# Zfp780b (Protein Zfp780b), Mus musculus [E9Q2S6]

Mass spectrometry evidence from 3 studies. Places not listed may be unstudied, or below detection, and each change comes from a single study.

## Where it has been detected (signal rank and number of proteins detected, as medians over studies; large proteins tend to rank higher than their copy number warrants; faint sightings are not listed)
- B cells; no. 3300 of 7500 (1 study)
- forebrain; no. 3900 of 7600 (1 study)

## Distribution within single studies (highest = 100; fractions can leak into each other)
- kidney 100, brain 64, liver 51

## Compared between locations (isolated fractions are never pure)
- kidney vs brain — Mus musculus — 1.5-fold higher (n=2)